## PBANKA_0306800 – ATP-dependent RNA helicase UAP56, putative, Plasmodium berghei

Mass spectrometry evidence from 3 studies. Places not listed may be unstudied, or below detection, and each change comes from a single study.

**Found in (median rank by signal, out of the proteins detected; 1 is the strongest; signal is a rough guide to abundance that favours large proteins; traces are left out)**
• zygotes — no. 72 of 1200 (1 study)
• schizonts — no. 650 of 1800 (1 study)
• salivary gland (Anopheles gambiae with Plasmodium berghei) — no. 1900 of 3000 (1 study)

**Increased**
• Plasmodium berghei infection vs uninfected, in salivary glands of adult female Anopheles gambiae mosquitoes: quantified only in P. berghei infected (n=3)